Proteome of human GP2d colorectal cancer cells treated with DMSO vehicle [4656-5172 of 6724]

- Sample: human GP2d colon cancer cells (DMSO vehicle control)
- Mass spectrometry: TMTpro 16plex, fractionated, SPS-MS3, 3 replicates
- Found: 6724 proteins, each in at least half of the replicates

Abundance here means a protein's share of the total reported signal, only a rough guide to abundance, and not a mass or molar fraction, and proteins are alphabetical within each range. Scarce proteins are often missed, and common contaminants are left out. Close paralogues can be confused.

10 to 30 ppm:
gene	protein_id
ABLIM1	O14639
ABRAXAS1	Q6UWZ7
ACAD11	Q709F0
ACAD8	Q9UKU7
ACOX2	Q99424
ACP6	Q9NPH0
ACSF3	Q4G176
ACTR3B	Q9P1U1
ACTR6	Q9GZN1
ACTR8	Q9H981
ACYP1	P07311
ACYP2	P14621
ADCK5	Q3MIX3
ADO	Q96SZ5
ADPRS	Q9NX46
AGO1	Q9UL18
AGTPBP1	Q9UPW5
AHCYL2	Q96HN2
AKR7A3	O95154
ALG12	Q9BV10
ALG3	Q92685
ALKBH1	Q13686
ALKBH3	Q96Q83
ANKMY2	Q8IV38
ANKRD46	Q86W74
ANO9	A1A5B4
ANTXR2	P58335
AP3S2	P59780
APTX	Q7Z2E3
ARAF	P10398
ARHGAP11A	Q6P4F7
ARHGAP29	Q52LW3
ARHGEF18	Q6ZSZ5
ARPC3	O15145
ARR3	P36575
ASAP2	O43150
ASF1B	Q9NVP2
ATRN	O75882
AXIN2	Q9Y2T1
B3GNT3	Q9Y2A9
B4GALT5	O43286
BAD	Q92934
BCKDHB	P21953
BCL2L13	Q9BXK5
BCL7A	Q4VC05
BCL7B	Q9BQE9
BEND3	Q5T5X7
BID	P55957
BIN3	Q9NQY0
BIRC2	Q13490
BLOC1S2	Q6QNY1
BLTP2	Q14667
BORCS6	Q96GS4
C1GALT1C1	Q96EU7
C5orf24	Q7Z6I8
C6orf136	Q5SQH8
C8orf82	Q6P1X6
CA2	P00918
CABIN1	Q9Y6J0
CACUL1	Q86Y37
CAMLG	P49069
CAMSAP2	Q08AD1
CCDC174	Q6PII3
CCN1	O00622
CCND1	P24385
CCNL1	Q9UK58
CD177	Q8N6Q3
CD63	P08962
CDC42EP4	Q9H3Q1
CDC7	O00311
CDCA5	Q96FF9
CDHR1	Q96JP9
CDIPT	O14735
CDK16	Q00536
CDX1	P47902
CDX2	Q99626
CENPB	P07199
CENPQ	Q7L2Z9
CEP170B	Q9Y4F5
CEP97	Q8IW35
CERS2	Q96G23
CES2	O00748
CHCHD6	Q9BRQ6
CHMP5	Q9NZZ3
CHTF8	P0CG13
CIT	O14578
CIZ1	Q9ULV3
CKS1B	P61024
CLIC5/CLIC6	Q9NZA1
CLN3	Q13286
CLN6	Q9NWW5
CMC1	Q7Z7K0
CMC2	Q9NRP2
CMIP	Q8IY22
COA5	Q86WW8
COMMD4	Q9H0A8
COMMD6	Q7Z4G1
COQ8B	Q96D53
COX14	Q96I36
COX18	Q8N8Q8
CRBN	Q96SW2
CRELD1	Q96HD1
CRTC1	Q6UUV9
CRYBG3	Q68DQ2
CSTF2T	Q9H0L4
CTDSPL2	Q05D32
CTU1	Q7Z7A3
CXorf38	Q8TB03
DAXX	Q9UER7
DCAF16	Q9NXF7
DCHS2	Q6V1P9
DDR1	Q08345
DDX59	Q5T1V6
DFFB	O76075
DGKZ	Q13574
DHRS13	Q6UX07
DHRSX	Q8N5I4
DIS3L2	Q8IYB7
DNAAF2	Q9NVR5
DNTTIP1	Q9H147
DOHH	Q9BU89
DPH5	Q9H2P9
DPM3	Q9P2X0
DSCC1	Q9BVC3
DSN1	Q9H410
DTD1	Q8TEA8
DTX2	Q86UW9
DYNLL1	P63167
DYRK1A	Q13627
EEF1AKMT4/EEF1AKMT4-ECE2	P0DPD7
EHBP1	Q8NDI1
EHF	Q9NZC4
EIPR1	Q53HC9
ELF1	P32519
ELOVL5	Q9NYP7
ELP4	Q96EB1
EMC10	Q5UCC4
ENGASE	Q8NFI3
ENTPD2	Q9Y5L3
EPHX4	Q8IUS5
EPS8L1	Q8TE68
ERBB3	P21860
ERCC1	P07992
ERCC4	Q92889
ERCC5	P28715
ERGIC2	Q96RQ1
ESPN	B1AK53
ETV6	P41212
EXOSC6	Q5RKV6
EYA3	Q99504
FA2H	Q7L5A8
FAM111A	Q96PZ2
FBXL12	Q9NXK8
FCSK	Q8N0W3
FEM1B	Q9UK73
FKBP7	Q9Y680
FLVCR1	Q9Y5Y0
FNBP1	Q96RU3
FNDC3A	Q9Y2H6
FRG1	Q14331
FRK	P42685
FRYL	O94915
GALC	P54803
GATAD1	Q8WUU5
GATB	O75879
GBP2	P32456
GDAP2	Q9NXN4
GEMIN2	O14893
GEMIN6	Q8WXD5
GFER	P55789
GGCX	P38435
GGNBP2	Q9H3C7
GGT1/GGT3P/GGT2P	P19440
GMEB1	Q9Y692
GNPTAB	Q3T906
GNPTG	Q9UJJ9
GPATCH11	Q8N954
GPC1	P35052
GPN3	Q9UHW5
GPR108	Q9NPR9
GPR180	Q86V85
GPX7	Q96SL4
GRK2	P25098
GSTCD	Q8NEC7
GTF3A	Q92664
GTF3C2	Q8WUA4
GTPBP3	Q969Y2
H2AX/H2AC1	P16104
HAUS1	Q96CS2
HDAC3	O15379
HDHD2	Q9H0R4
HIGD1A/HIGD1C	Q9Y241
HJURP	Q8NCD3
HLA-E	P13747
HOMER1	Q86YM7
HSDL1	Q3SXM5
HSPA13	P48723
ICA1	Q05084
ICMT	O60725
ICOSLG	O75144
IFT20	Q8IY31
IFT22	Q9H7X7
IFT25	Q9Y547
IFT56	A0AVF1
IFT57	Q9NWB7
IFT81	Q8WYA0
IKBKB	O14920
IL33	O95760
INPP4A	Q96PE3
INPP5A	Q14642
IRAK1	P51617
ITGA2	E7ESP4
ITGA9	Q13797
KANK1	Q14678
KANK2	Q63ZY3
KAT2A	Q92830
KCNN4	O15554
KCTD10	Q9H3F6
KHNYN	O15037
KIAA1191	Q96A73
KIFAP3	Q92845
KLHL11	Q9NVR0
KLHL9/KLHL13	Q9P2J3
KTI12	Q96EK9
L3MBTL3	Q96JM7
LAGE3	Q14657
LAMC2	Q13753
LCMT2	O60294
LIG4	P49917
LLPH	Q9BRT6
LPGAT1	Q92604
LPIN1	Q14693
LRRC8D	Q7L1W4
LUC7L2	Q9Y383
LYPLA1	O75608
MAFG	O15525
MAGED2	Q9UNF1
MAP2K6	P52564
MAP3K5	Q99683
MAP3K7	O43318
MAP4K4	O95819
MAP4K5	Q9Y4K4
MAPRE2	Q15555
MARCKS	P29966
MAST2	Q6P0Q8
MAX	P61244
MBD1	Q9UIS9
MBIP	Q9NS73
MCM3AP	O60318
MEAK7	Q6P9B6
MED13	Q9UHV7
MED22	Q15528
MEF2C	Q06413
MELK	Q14680
MEN1	O00255
METTL9	Q9H1A3
MGRN1	O60291
Mgu	P10746
MICALL2	Q8IY33
MLST8	Q9BVC4
MON1A	Q86VX9
MON2	Q7Z3U7
MOSPD1	Q9UJG1
MPV17L2	Q567V2
MRPL10	Q7Z7H8
MRPL34	Q9BQ48
MRPS17	Q9Y2R5
MRPS18C	Q9Y3D5
MRPS21	P82921
MSTO1	Q9BUK6
MT-ND1	P03886
MT-ND5	P03915
MYADM	Q96S97
MYO7B	Q6PIF6
NAA38	Q9BRA0
NAA40	Q86UY6
NCAPH2	Q6IBW4
NCOA3	Q9Y6Q9
NDUFA12	Q9UI09
NDUFA7	O95182
NDUFAF3	Q9BU61
NDUFAF6	Q330K2
NDUFV3	P56181
NEBL	O76041
NECAP1	Q8NC96
NEDD4	P46934
NFYA	P23511
NGEF	Q8N5V2
NKAP/NKAPL	Q8N5F7
NME3	Q13232
NOTCH2	Q04721
NPM3	O75607
NPRL3	Q12980
NRAS	P01111
NSD3	Q9BZ95
NSMAF	Q92636
NUDT16L1	Q9BRJ7
NUMA1	Q14980
NUP35	Q8NFH5
OSBPL11	Q9BXB4
OSGEPL1	Q9H4B0
OTUD6B	Q8N6M0
OTULINL	Q9NUU6
P3H3	Q8IVL6
P4HA2	O15460
PABPC4	Q13310
PANK3	Q9H999
PANX1	Q96RD7
PARL	Q9H300
PARP16	Q8N5Y8
PARS2	Q7L3T8
PASK	Q96RG2
PBXIP1	Q96AQ6
PDE5A	O76074
PDZD11	Q5EBL8
PEX13	Q92968
PHF23	Q9BUL5
PHLDA1	Q8WV24
PI4K2B	Q8TCG2
PI4KA	P42356
PIBF1	Q8WXW3
PIGO	Q8TEQ8
PIK3CB	P42338
PIP4K2A	P48426
PLEKHA5	Q9HAU0
PLOD2	O00469
PLSCR1	O15162
PML	P29590
PMS1	P54277
PODXL	O00592
POLE4	Q9NR33
POLG	P54098
POLR1D	P0DPB6
POP5	Q969H6
POP7	O75817
PPCDC	Q96CD2
PPHLN1	Q8NEY8
PPP1R13B	Q96KQ4
PPP1R14B	Q96C90
PPP1R9A	Q9ULJ8
PPP3CB	P16298
PRKCD	Q05655
PRR15	Q8IV56
PRSS8	Q16651
PSMB9	P28065
PTGR3	Q8N4Q0
PTPN13	Q12923
PTPRE	P23469
PTS	Q03393
PTTG1IP	P53801
RAB11B	Q15907
RAB15	P59190
RAB1B	Q9H0U4
RAB43	Q86YS6
RABGGTB	P53611
RABL2B/RABL2A	Q9UNT1
RAF1	P04049
RANBP6	O60518
RAP1GAP2	Q684P5
RAPGEF2	Q9Y4G8
RAPH1	Q70E73
RB1CC1	Q8TDY2
RBM23	Q86U06
RBM5	P52756
RBMXL1	Q96E39
RBSN	Q9H1K0
RECQL4	O94761
RHOT1	Q8IXI2
RIMOC1	A6NDU8
RINT1	Q6NUQ1
RIOX1	Q9H6W3
RNF126	Q9BV68
RNF14	Q9UBS8
RNF149	Q8NC42
RNF170	Q96K19
RP9	Q8TA86
RPP25L	Q8N5L8
RPS19BP1	Q86WX3
RPS6KB1	P23443
RPUSD3	Q6P087
RRAS	P10301
RRP36	Q96EU6
RSPRY1	Q96DX4
RTF2	Q9BY42
S100A9	P06702
SCARB2	Q14108
SELENOT	P62341
SERPINI1	Q99574
SETDB1	Q15047
SFT2D3	Q587I9
SH2D4A	Q9H788
SH3YL1	Q96HL8
SHCBP1	Q8NEM2
SIN3B	O75182
SIRT3	Q9NTG7
SKIC2	Q15477
SKIC3	Q6PGP7
SLC10A4	Q96EP9
SLC25A20	O43772
SLC25A25	Q6KCM7
SLC25A40	Q8TBP6
SLC35A4	L0R6Q1
SLC35F6	Q8N357
SLC39A11	Q8N1S5
SLC39A6	Q13433
SLC3A1	Q07837
SLC7A1	P30825
SMARCD1	Q96GM5
SMTN	P53814
SNAPC4	Q5SXM2
SNRNP27	Q8WVK2
SNRPG/SNRPGP15	P62308
SNX17	Q15036
SOS1	Q07889
SPINT2	O43291
SPOUT1	Q5T280
SPPL2A	Q8TCT8
SPTAN1	Q13813
SREBF2	Q12772
SRPK2	P78362
ST7	Q9NRC1
STAG1	Q8WVM7
STARD13	Q9Y3M8
STARD7	Q9NQZ5
STK25	O00506
STRIP1	Q5VSL9
STX10	O60499
STX16	O14662
SUN2	Q9UH99
SUPT4H1	P63272
SZRD1	Q7Z422
TACO1	Q9BSH4
TADA2B	Q86TJ2
TADA3	O75528
TAF10	Q12962
TAF6L	Q9Y6J9
TAF9/TAF9B	Q16594
TAX1BP1	Q86VP1
TBC1D2	Q9BYX2
TBC1D8B	Q0IIM8
TCEAL4	Q96EI5
TCF12	Q99081
TCF3	P15923
TCIRG1	Q13488
TEPSIN	Q96N21
TGS1	Q96RS0
TMBIM6	P55061
TMCC3	Q9ULS5
TMED8	Q6PL24
TMEM115	Q12893
TMEM14C	Q9P0S9
TMEM259	Q4ZIN3
TMEM263	Q8WUH6
TMEM38B	Q9NVV0
TMEM87B	Q96K49
TMPRSS4	Q9NRS4
TNFAIP2	Q03169
TNFRSF10D	Q9UBN6
TOM1L2	Q6ZVM7
TPM4	A0A2R8YHD2
TRABD	Q9H4I3
TRAM2	Q15035
TRAPPC2/TRAPPC2B	P0DI81
TRIM27	P14373
TRIO	O75962
TRIP10	Q15642
TRMT61B	Q9BVS5
TSPO	P30536
TTC33	Q6PID6
TTC5	Q8N0Z6
TUBAL3	A6NHL2
TVP23B/TVP23C	Q9NYZ1
TWSG1	Q9GZX9
TXNIP	Q9H3M7
TYMP	P19971
UBAP1	Q9NZ09
UBE2V1	Q13404
UBL5	Q9BZL1
UBTD1	Q9HAC8
UFSP2	Q9NUQ7
UHRF2	Q96PU4
UNC119	Q13432
UNK	Q9C0B0
USP28	Q96RU2
USP38	Q8NB14
UTP23	Q9BRU9
UVSSA	Q2YD98
UXS1	Q8NBZ7
UXT	Q9UBK9
VMA21	Q3ZAQ7
VPS25	Q9BRG1
VTI1B	Q9UEU0
WDR20	Q8TBZ3
WDR41	Q9HAD4
WDR62	O43379
WDR73	Q6P4I2
WEE1	P30291
WIPF2	Q8TF74
XIAP	P98170
XPA	P23025
YBX2	Q9Y2T7
YEATS2	Q9ULM3
YIPF6	Q96EC8
YTHDC1	Q96MU7
ZBTB33	Q86T24
ZC3H13	Q5T200
ZC3H8	Q8N5P1
ZDHHC13	Q8IUH4
ZDHHC5	Q9C0B5
ZFAND2B	Q8WV99
ZMYND11	Q15326
ZMYND8	A0A087WYS3
ZNF24	P17028
ZNF277	Q9NRM2
ZNF281	Q9Y2X9
ZNF318	Q5VUA4
ZNF451	Q9Y4E5